Homo sapiens Asialoglycoprotein receptor 2 (ASGR2)

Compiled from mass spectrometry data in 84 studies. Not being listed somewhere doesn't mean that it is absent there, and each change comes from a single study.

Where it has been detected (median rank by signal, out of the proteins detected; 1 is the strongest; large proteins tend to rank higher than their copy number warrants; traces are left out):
• amniotic fluid — rank 480 of 1700 (2 studies, 360 to 590)
• metastatic pancreatic ductal adenocarcinoma tumor — rank 1200 of 7000 (1 study)
• urine — rank 610 of 1700 (6 studies, 290 to 920)
• HepG2 cells — rank 1300 of 7000 (16 studies, middle half 1100 to 1600)
• Huh7 cells (Homo sapiens with Severe acute respiratory syndrome coronavirus 2) — rank 1400 of 7600 (1 study)
• hepatocytes — rank 1000 of 3500 (7 studies, 470 to 1400)
• Hep3B2.1-7 cells — rank 1400 of 6600 (1 study)
• liver spheroids — rank 1400 of 5900 (1 study)
• blood plasma — rank 570 of 960 (4 studies, 440 to 750)
• liver — rank 1300 of 4700 (20 studies, middle half 920 to 1800)
• Huh7 cells — rank 1900 of 7500 (8 studies, middle half 1500 to 2700)
• outer annulus fibrosus — rank 860 of 1500 (1 study)
• primary hepatocytes — rank 1800 of 5400 (2 studies, 1300 to 2200)
• hepatocyte spheroids — rank 1400 of 3200 (3 studies, 710 to 1800)
• Huh7 cells (Homo sapiens with Dengue virus) — rank 1100 of 1800 (1 study)
• HepAD38 cells — rank 1800 of 4400 (1 study)
• C3A cells — rank 1600 of 3400 (1 study)
• Huh7 cells (Homo sapiens with SARS coronavirus) — rank 2300 of 6500 (1 study)
• 293T cells — rank 2700 of 7600 (1 study)
• 293T cells (Homo sapiens with Severe acute respiratory syndrome coronavirus 2) — rank 2800 of 7600 (1 study)
• bile duct — rank 2800 of 4600 (1 study)
• Huh7 cells (Homo sapiens with MERS coronavirus) — rank 3500 of 6900 (1 study)
• SNU-423 cells — rank 3800 of 6600 (1 study)

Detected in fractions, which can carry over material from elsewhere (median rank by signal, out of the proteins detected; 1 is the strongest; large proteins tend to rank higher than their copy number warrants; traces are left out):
• blood plasma, depleted of abundant proteins — rank 240 of 1000 (3 studies, 180 to 330)
• MIHA cells, extracellular vesicles — rank 340 of 1800 (1 study)
• liver, microsomes — rank 540 of 3800 (1 study)
• Huh7 cells, cytoplasm — rank 1500 of 5700 (1 study)

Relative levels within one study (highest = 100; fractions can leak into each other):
• liver cancer cell lines 100, pleura cancer cell lines 8
• hepatocytes 100, Kupffer cells 2
• HepG2 cells 100, Hep3B cells 71, HuH-6 cells 51, Huh7 cells 49, down to PLC/PRF/5 cells 44
• HepG2 cells 100, GAMG cells 2, A549 cells 1, MCF7 cells 1
• HepG2 cells 100, Hep3B cells 71, Huh-6 cells 51, Huh7 cells 49, down to PLC/PRF/5 cells 44

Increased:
• high-abundance-protein-depleted serum from adult humans | COVID-19 patients vs healthy controls | 1.5× (n=7)
• human C3A hepatocellular carcinoma cells | 3D culture vs 2D culture | 1.7× (n=3)
• cerebrospinal fluid from human patients | subarachnoid hemorrhage vs control | 1.8× (n=4)
• induced hepatocytes differentiated from human iPSCs in culture vs human induced pluripotent stem cells | induced hepatocytes vs iPSCs, both control | quantified only in iHep control (n=5)
• human Ff-I01 iPSCs differentiated into hepatocyte-like cells in 2D culture | day 13 of differentiation vs day 0 iPSCs | 8.1× (n=3)
• human Ff-I01 iPSCs differentiated into hepatocyte-like cells in 2D culture | day 17 of differentiation vs day 0 iPSCs | 300× (n=2)
• human Ff-I01 iPSCs differentiated into hepatocyte-like cells in 2D culture | day 21 of differentiation vs day 0 iPSCs | 98× (n=3)
• fresh-frozen tumour tissue from patients with liver or bile duct cancers | hepatocellular carcinoma vs intrahepatic cholangiocarcinoma on normal liver | 6.9× (n=6)

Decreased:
• blood plasma fractions of elderly patients after depletion of abundant proteins | activated platelet-rich plasma vs platelet-poor plasma | 1.5× (n=32)
• human Hep3B hepatoma cells with endogenous PNPLA3 (HiBiT-tagged) | PNPLA3-I148M vs wild-type PNPLA3, both treated with oleic acid for 16 h | 1.4× (n=8)
• human Huh7 hepatoma cells | MERS-CoV infection (24 h) vs mock | 1.6× (n=3)
• human Huh7 hepatoma cells | SARS-CoV infection (24 h) vs mock | 1.3× (n=3)
• human Huh7.5 hepatoma cells transduced with lentivirus | Zika virus infection vs mock, in empty-vector control cells | 2.8× (n=4)
• human Huh7.5 hepatoma cells transduced with lentivirus | dengue virus 2 infection vs mock, in empty-vector control cells | 2.2× (n=5)
• liver tissue from patients with hepatocellular carcinoma | hepatocellular carcinoma tumor vs adjacent non-tumor tissue | 2.8× (n=124)
• liver tissue of hepatocellular carcinoma patients | hepatocellular carcinoma tumor vs matched adjacent non-tumor tissue | 2.6× (n=8)
• formalin-fixed paraffin-embedded liver tissue from patients with hepatocellular carcinoma | lymphocyte-rich hepatocellular carcinoma vs adjacent normal tissue | 2.5× (n=13)
• immune cell-depleted cell pellets (tumor, hepatocyte and stromal cells) from liver tissue of patients with hepatocellular carcinoma | hepatocellular carcinoma tumor vs adjacent non-tumorous liver | 2.2× (n=29)
• RIPA-soluble protein fraction of human liver tissue | severe alcohol-related hepatitis vs healthy liver | 2× (n=11)
• RIPA-soluble protein fraction of human liver tissue | alcohol-related cirrhosis vs healthy liver | 1.7× (n=11)

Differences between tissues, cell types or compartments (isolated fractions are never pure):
• Homo sapiens | hepatic stellate cells vs hepatocytes | quantified only in Hepatocytes (n=3)
• Homo sapiens | liver sinusoidal endothelial cells vs hepatocytes | quantified only in Hepatocytes (n=3)